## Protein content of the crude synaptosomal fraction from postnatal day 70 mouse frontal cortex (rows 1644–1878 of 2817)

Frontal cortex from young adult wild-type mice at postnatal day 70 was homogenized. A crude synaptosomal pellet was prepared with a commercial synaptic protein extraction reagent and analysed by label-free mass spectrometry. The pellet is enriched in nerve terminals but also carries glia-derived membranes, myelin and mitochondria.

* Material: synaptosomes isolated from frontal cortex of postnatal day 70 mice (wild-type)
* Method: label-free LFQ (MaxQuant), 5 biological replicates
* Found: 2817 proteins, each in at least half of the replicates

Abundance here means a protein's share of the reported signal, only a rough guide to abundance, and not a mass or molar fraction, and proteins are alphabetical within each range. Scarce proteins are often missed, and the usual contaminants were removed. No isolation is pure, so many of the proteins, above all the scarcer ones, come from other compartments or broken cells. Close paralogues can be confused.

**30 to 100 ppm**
symbol	description	known location
Abcb7	Iron-sulfur clusters transporter ABCB7, mitochondrial	mitochondrion
Acaca	Acetyl-CoA carboxylase 1	cytoplasm and cytosol
Ache	Acetylcholinesterase	synapse and secreted
Aco1	Cytoplasmic aconitate hydratase	cytoplasm and cytosol
Actr10	Actin-related protein 10	cytoplasm and cytoskeleton
Adam10	Disintegrin and metalloproteinase domain-containing protein 10	cell membrane and Golgi
Adck1	AarF domain-containing protein kinase 1	mitochondrion
Adcy2	Adenylate cyclase type 2	membrane and cell membrane
Adgrb3	Adhesion G protein-coupled receptor B3	cell membrane
Adsl	Adenylosuccinate lyase	
Agl	Glycogen debranching enzyme	
Agpat1	1-acyl-sn-glycerol-3-phosphate acyltransferase alpha	endoplasmic reticulum
Agpat4	1-acyl-sn-glycerol-3-phosphate acyltransferase delta	endoplasmic reticulum
Ahnak	AHNAK nucleoprotein	
Aimp1	Aminoacyl tRNA synthase complex-interacting multifunctional protein 1	nucleus and cytoplasm
Ak5	Adenylate kinase isoenzyme 5	cytoplasm
Aldh18a1	Delta-1-pyrroline-5-carboxylate synthase	mitochondrion
Ap1s1	AP-1 complex subunit sigma-1A	Golgi and cytoplasmic vesicle membrane
Apbb1	Amyloid beta precursor protein binding family B member 1	cell membrane and cytoplasm
Armc10	Armadillo repeat-containing protein 10	endoplasmic reticulum and mitochondrion
Ass1	Argininosuccinate synthase	cytoplasm and cytosol
Atl2	Atlastin-2	endoplasmic reticulum
Atxn10	Ataxin-10	cytoplasm and perinuclear region
Bcas3	BCAS3 microtubule associated cell migration factor	nucleus and cytoplasm
Bcat1	Branched-chain-amino-acid aminotransferase, cytosolic	cytoplasm
Braf/Raf1	Serine/threonine-protein kinase B-raf	nucleus and cytoplasm
Brinp1	BMP/retinoic acid-inducible neural-specific protein 1	cytoplasm
Brsk1	Serine/threonine-protein kinase BRSK1	cytoplasm and nucleus
Cab39	Calcium-binding protein 39	cytoplasm
Cacna1b	Voltage-dependent N-type calcium channel subunit alpha-1B	membrane
Cacna1e	Voltage-dependent R-type calcium channel subunit alpha-1E	membrane
Camkk2	Calcium/calmodulin-dependent protein kinase kinase 2	nucleus and cytoplasm
Carmil1	F-actin-uncapping protein LRRC16A	cytoplasm and cytoskeleton
Ccsap	Centriole, cilia and spindle-associated protein	cytoplasm and cytoskeleton
Cd47	Leukocyte surface antigen CD47	
Cdh11	Cadherin-11	cell membrane
Cdkl5	Cyclin-dependent kinase-like 5	nucleus and cytoplasm
Chchd4	Mitochondrial intermembrane space import and assembly protein 40	mitochondrion
Chmp3	Charged multivesicular body protein 3	cytoplasm and cytosol
Chmp5	Charged multivesicular body protein 5	cytoplasm and cytosol
Chp1	Calcineurin B homologous protein 1	nucleus and cytoplasm
Clic4	Chloride intracellular channel protein 4	cytoplasm and cytoskeleton
Clip1	CAP-Gly domain-containing linker protein 1	cytoplasm and cytoskeleton
Clybl	Citramalyl-CoA lyase, mitochondrial	mitochondrion
Cnpy2	Protein canopy homolog 2	endoplasmic reticulum
Copa	Coatomer subunit alpha	cytoplasm and Golgi
Copb1	Coatomer subunit beta	cytoplasm and Golgi
Cpne1	Copine-1	nucleus and cytoplasm
Cpne4	Copine-4	
Crat	Carnitine O-acetyltransferase	endoplasmic reticulum and peroxisome
Cyld	Ubiquitin carboxyl-terminal hydrolase CYLD	cytoplasm and perinuclear region
Dbt	Lipoamide acyltransferase component of branched-chain alpha-keto acid dehydrogenase complex, mitochondrial	mitochondrion
Dctn3	Dynactin subunit 3	cytoplasm and cytoskeleton
Denr	Density-regulated protein	cytoplasm
Dguok	Deoxyguanosine kinase, mitochondrial	mitochondrion and cytoplasm
Dip2b	Disco-interacting protein 2 homolog B	cell projection and dendrite
Dock1	Dedicator of cytokinesis protein 1	cytoplasm and membrane
Dock3	Dedicator of cytokinesis protein 3	cytoplasm
Dpp3	Dipeptidyl peptidase 3	cytoplasm and cytosol
Dst	Dystonin	cytoplasm and cytoskeleton
Eif2s3x	Eukaryotic translation initiation factor 2 subunit 3, X-linked	cytoplasm and cytosol
Eif3a	Eukaryotic translation initiation factor 3 subunit A	cytoplasm and cytoskeleton
Eif3d	Eukaryotic translation initiation factor 3 subunit D	cytoplasm
Eif3e	Eukaryotic translation initiation factor 3 subunit E	cytoplasm and nucleus
Eif3g	Eukaryotic translation initiation factor 3 subunit G	cytoplasm and nucleus
Eif3j1/Eif3j2	Eukaryotic translation initiation factor 3 subunit J-A	cytoplasm
Elavl1	ELAV-like protein 1	cytoplasm and nucleus
Emc3	ER membrane protein complex subunit 3	endoplasmic reticulum
Emc8	ER membrane protein complex subunit 8	endoplasmic reticulum
Emd	Emerin	nucleus
Enah	Protein enabled homolog	cytoplasm and cytoskeleton
Entpd2	Ectonucleoside triphosphate diphosphohydrolase 2	cell membrane
Ephx2	Bifunctional epoxide hydrolase 2	cytoplasm and peroxisome
Ero1a	ERO1-like protein alpha	endoplasmic reticulum and Golgi
Evl	Ena/VASP-like protein	cytoplasm and cytoskeleton
Exoc3	Exocyst complex component 3	cytoplasm and perinuclear region
Exoc4	Exocyst complex component 4	midbody and midbody ring
Exoc7	Exocyst complex component 7	cytoplasm and cytosol
Faf2	FAS-associated factor 2	cytoplasm and lipid droplet
Fam171a2	Protein FAM171A2	membrane
Farsb	Phenylalanine--tRNA ligase beta subunit	cytoplasm
Gaa	Lysosomal alpha-glucosidase	lysosome
Gabra3	Gamma-aminobutyric acid receptor subunit alpha-3	postsynaptic cell membrane and cell membrane
Gfer	FAD-linked sulfhydryl oxidase ALR	mitochondrion
Gltp	Glycolipid transfer protein	cytoplasm
Gng4	Guanine nucleotide-binding protein G(I)/G(S)/G(O) subunit gamma-4	cell membrane
Gprc5b	G-protein coupled receptor family C group 5 member B	cell membrane and cytoplasmic vesicle membrane
Grin2a	Glutamate receptor ionotropic, NMDA 2A	cell projection and dendritic spine
Gstk1	Glutathione S-transferase kappa 1	mitochondrion
Guk1	Guanylate kinase	photoreceptor inner segment and cytoplasm
Hars1	Histidine--tRNA ligase, cytoplasmic	cytoplasm
Hnrnpm	Heterogeneous nuclear ribonucleoprotein M	nucleus
Homer2	Homer protein homolog 2	cytoplasm and cell membrane
Hsd17b11	Estradiol 17-beta-dehydrogenase 11	endoplasmic reticulum and lipid droplet
Hsd17b8	(3R)-3-hydroxyacyl-CoA dehydrogenase	mitochondrion
Hsdl2	Hydroxysteroid dehydrogenase-like protein 2	peroxisome and mitochondrion
Huwe1	E3 ubiquitin-protein ligase HUWE1	cytoplasm and nucleus
Ide	Insulin-degrading enzyme	cytoplasm and cytosol
Impact	Protein IMPACT	cytoplasm
Ipo9	Importin-9	cytoplasm and nucleus
Itfg1	T-cell immunomodulatory protein	secreted and membrane
Itgav	Integrin alpha-V	cell membrane and cell junction
Itm2b	Integral membrane protein 2B	Golgi and cell membrane
Jph3	Junctophilin-3	cell membrane and endoplasmic reticulum
Kars1	Lysine--tRNA ligase	cytoplasm and cytosol
Kcna1	Potassium voltage-gated channel subfamily A member 1	cell membrane and cell projection
Kcnb1	Potassium voltage-gated channel subfamily B member 1	cell membrane and perikaryon
Kcnd2	A-type voltage-gated potassium channel KCND2	cell membrane and cell projection
Kcnj10	ATP-sensitive inward rectifier potassium channel 10	membrane and basolateral cell membrane
Kif1a	Kinesin-like protein KIF1A	cytoplasm and cytoskeleton
Kif5b	Kinesin-1 heavy chain	cytoplasm and cytoskeleton
Kpna4	Importin subunit alpha-3	cytoplasm and nucleus
Lamp2	Lysosome-associated membrane glycoprotein 2	lysosome and endosome membrane
Lgals1	Galectin-1	secreted and extracellular space
Limd2	LIM domain-containing protein 2	cytoplasm and nucleus
Lin7b	Protein lin-7 homolog B	cell membrane and basolateral cell membrane
Lman2	Vesicular integral-membrane protein VIP36	Golgi
Lpgat1	Acyl-CoA:lysophosphatidylglycerol acyltransferase 1	endoplasmic reticulum
Lrrc47	Leucine-rich repeat-containing protein 47	
Lrrc73	Leucine-rich repeat-containing protein 73	
Macrod1	ADP-ribose glycohydrolase MACROD1	nucleus
Magi2	Membrane-associated guanylate kinase, WW and PDZ domain-containing protein 2	cytoplasm and late endosome
Map2k2	Dual specificity mitogen-activated protein kinase kinase 2	cytoplasm and membrane
Map4	Microtubule-associated protein 4	cytoplasm and cytoskeleton
Map7	Ensconsin	cytoplasm and perinuclear region
Map7d1	MAP7 domain-containing protein 1	cytoplasm and cytoskeleton
Mapk10	Mitogen-activated protein kinase 10	cytoplasm and membrane
Mapk8ip3	C-Jun-amino-terminal kinase-interacting protein 3	cytoplasm and Golgi
Mars1	Methionine--tRNA ligase, cytoplasmic	cytoplasm and cytosol
Mcts1/Mcts2	Malignant T-cell-amplified sequence 1	cytoplasm
Micu3	Calcium uptake protein 3, mitochondrial	mitochondrion
Mogs	Mannosyl-oligosaccharide glucosidase	endoplasmic reticulum
Mrps23	Small ribosomal subunit protein mS23	mitochondrion
Nampt	Nicotinamide phosphoribosyltransferase	nucleus and cytoplasm
Ndel1	Nuclear distribution protein nudE-like 1	cytoplasm and cytoskeleton
Ndufaf2	NADH dehydrogenase [ubiquinone] 1 alpha subcomplex assembly factor 2	mitochondrion
Nipsnap3b	Protein NipSnap homolog 3B	cytoplasm and cytosol
Nit1	Deaminated glutathione amidase	mitochondrion and cytoplasm
Nudt2	Bis(5'-nucleosyl)-tetraphosphatase [asymmetrical]	
Osbp	Oxysterol-binding protein 1	cytoplasm and cytosol
Osbpl8	Oxysterol-binding protein-related protein 8	endoplasmic reticulum and nucleus
Pak3	Serine/threonine-protein kinase PAK 3	cytoplasm
Pcdh9	Protocadherin 9	
Pcyox1l	Prenylcysteine oxidase 1-like	secreted
Pcyt2	Ethanolamine-phosphate cytidylyltransferase	
Pdap1	28 kDa heat- and acid-stable phosphoprotein	
Pde4b	Phosphodiesterase	
Pepd	Xaa-Pro dipeptidase	
Pex5l	PEX5-related protein	cytoplasm and membrane
Pgam5	Serine/threonine-protein phosphatase PGAM5, mitochondrial	mitochondrion
Pgrmc2	Membrane-associated progesterone receptor component 2	membrane and nucleus
Pgs1	CDP-diacylglycerol--glycerol-3-phosphate 3-phosphatidyltransferase, mitochondrial	mitochondrion
Pitrm1	Presequence protease, mitochondrial	mitochondrion
Plxna2	Plexin-A2	cell membrane
Plxnb1	Plexin-B1	cell membrane
Pmpcb	Mitochondrial-processing peptidase subunit beta	mitochondrion
Ppp2r5a	Serine/threonine-protein phosphatase 2A 56 kDa regulatory subunit alpha isoform	cytoplasm and nucleus
Prep	Prolyl endopeptidase	cytoplasm
Prickle2	Prickle-like protein 2	nucleus
Prmt5	Protein arginine N-methyltransferase 5	cytoplasm and nucleus
Prodh	Proline dehydrogenase 1, mitochondrial	mitochondrion
Prps2	Ribose-phosphate pyrophosphokinase 2	
Prpsap1	Phosphoribosyl pyrophosphate synthase-associated protein 1	
Prrc2a	Protein PRRC2A	cytoplasm and nucleus
Prxl2b	Prostamide/prostaglandin F synthase	cytoplasm and cytosol
Psap	Prosaposin	secreted and lysosome
Psmc5	26S proteasome regulatory subunit 8	cytoplasm and nucleus
Ptn	Pleiotrophin	secreted
Ptpn11	Tyrosine-protein phosphatase non-receptor type 11	cytoplasm
Ptrh2	Peptidyl-tRNA hydrolase 2, mitochondrial	mitochondrion
Pvalb	Parvalbumin alpha	
Rab23	Ras-related protein Rab-23	cell membrane and cytoplasm
Rab33a	Ras-related protein Rab-33A	cell membrane
Rab3gap1	Rab3 GTPase-activating protein catalytic subunit	cytoplasm and endoplasmic reticulum
Rab3gap2	Rab3 GTPase-activating protein non-catalytic subunit	cytoplasm and endoplasmic reticulum
Ralgapb	Ral GTPase-activating protein subunit beta	
Rdh14	Retinol dehydrogenase 14	
Rdx	Radixin	cell membrane and cytoplasm
Reep1	Receptor expression-enhancing protein 1	membrane and mitochondrion
Rgs17	Regulator of G-protein signaling 17	membrane and synapse
Rnpep	Aminopeptidase B	secreted
Rptor	Regulatory-associated protein of mTOR	cytoplasm and lysosome
Rraga/Rragb	Ras-related GTP-binding protein A	cytoplasm and nucleus
Rrbp1	Ribosome-binding protein 1	endoplasmic reticulum
Sars2	Serine--tRNA ligase, mitochondrial	mitochondrion
Scyl2	SCY1-like protein 2	cytoplasmic vesicle and clathrin-coated vesicle
Sdr39u1	Epimerase family protein SDR39U1	
Sec13	Protein SEC13 homolog	cytoplasmic vesicle and copii-coated vesicle membrane
Sec24c	SEC24 homolog C, COPII coat complex component	
Sec31a	Protein transport protein Sec31A	cytoplasm and cytoplasmic vesicle
Sel1l	Protein sel-1 homolog 1	endoplasmic reticulum
Sez6l2	Seizure 6-like protein 2	cell membrane and endoplasmic reticulum
Sgtb	Small glutamine-rich tetratricopeptide repeat-containing protein beta	
Sh3gl3	Endophilin-A3	cytoplasm and early endosome membrane
Slc24a4	Sodium/potassium/calcium exchanger 4	cell membrane and cytoplasm
Slc25a10	Mitochondrial dicarboxylate carrier	mitochondrion
Slc25a25	Mitochondrial adenyl nucleotide antiporter SLC25A25	mitochondrion
Slc9a6	Sodium/hydrogen exchanger 6	endosome membrane and recycling endosome membrane
Smap2	Stromal membrane-associated protein 2	cytoplasm
Snrpd3	Small nuclear ribonucleoprotein Sm D3	cytoplasm and cytosol
Snx12	Sorting nexin-12	membrane
Snx4	Sorting nexin-4	early endosome and early endosome membrane
Sorl1	Sortilin-related receptor	Golgi and endosome membrane
Ssbp1	Single-stranded DNA-binding protein, mitochondrial	mitochondrion
Stim2	Stromal interaction molecule 2	endoplasmic reticulum
Sult4a1	Sulfotransferase 4A1	cytoplasm
Taco1	Translational activator of cytochrome c oxidase 1	mitochondrion
Tbc1d10b	TBC1 domain family member 10B	cytoplasm
Tbck	TBC domain-containing protein kinase-like protein	cytoplasm and cytoskeleton
Tbl2	Transducin beta-like protein 2	
Tenm4	Teneurin-4	cell membrane and cell projection
Tmco1	Calcium load-activated calcium channel	endoplasmic reticulum and Golgi
Tmem33	Transmembrane protein 33	endoplasmic reticulum and melanosome
Tmx3	Protein disulfide-isomerase TMX3	endoplasmic reticulum
Tnpo2	Transportin-2	cytoplasm and nucleus
Tom1	Target of Myb1 membrane trafficking protein	cytoplasm and endosome membrane
Trim32	E3 ubiquitin-protein ligase TRIM32	cytoplasm
Trim9	E3 ubiquitin-protein ligase TRIM9	cytoplasm and cell projection
Tusc3	Dolichyl-diphosphooligosaccharide--protein glycosyltransferase subunit TUSC3	endoplasmic reticulum
Txnrd1	Thioredoxin reductase 1, cytoplasmic	cytoplasm
Uba3	NEDD8-activating enzyme E1 catalytic subunit	
Uba5	Ubiquitin-like modifier-activating enzyme 5	cytoplasm and nucleus
Ube2i	SUMO-conjugating enzyme UBC9	nucleus and cytoplasm
Vac14	Protein VAC14 homolog	endosome membrane and microsome membrane
Vasp	Vasodilator-stimulated phosphoprotein	cytoplasm and cytoskeleton
Vcl	Vinculin	cell membrane and cell junction
Vps16	Vacuolar protein sorting-associated protein 16 homolog	late endosome membrane and lysosome
Vps45	Vacuolar protein sorting-associated protein 45	Golgi and endosome membrane
Vps50	Syndetin	recycling endosome and membrane
Vps53	Vacuolar protein sorting-associated protein 53 homolog	Golgi and endosome membrane
Wasf3	Actin-binding protein WASF3	cytoplasm and cytoskeleton
Wasl	Actin nucleation-promoting factor WASL	cytoplasm and cytoskeleton
Wdr77	Methylosome protein WDR77	nucleus and cytoplasm
Wipf3	WAS/WASL-interacting protein family member 3	cytoplasm
Ybx1	Y-box-binding protein 1	cytoplasm and nucleus